## Labeo rohita ROHU_024690 (Oxoglutarate dehydrogenase (succinyl-transferring))

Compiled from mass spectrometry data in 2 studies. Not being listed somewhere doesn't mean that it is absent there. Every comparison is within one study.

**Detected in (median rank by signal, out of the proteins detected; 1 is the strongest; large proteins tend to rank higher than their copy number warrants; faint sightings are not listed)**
- kidney	no. 66 of 820 (1 study)
- intestine	no. 210 of 2000 (1 study)
- kidney (Labeo rohita with Edwardsiella tarda)	no. 140 of 660 (1 study)